**I79_010219 (Histone deacetylase), Cricetulus griseus**

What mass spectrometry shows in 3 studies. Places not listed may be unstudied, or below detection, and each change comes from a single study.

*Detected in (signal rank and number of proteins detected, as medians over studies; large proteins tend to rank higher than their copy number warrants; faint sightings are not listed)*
- CHO-K1GS cells  #1200 of 4700 (1 study)
- CHO-K1 cells  #1800 of 4400 (3 studies, 1300 to 2100)

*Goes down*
- non-antibody-producing CHO-K1GS cells grown in shake-flask culture | stationary phase (168 h) vs exponential growth phase (96 h) | 1.8-fold (n=4)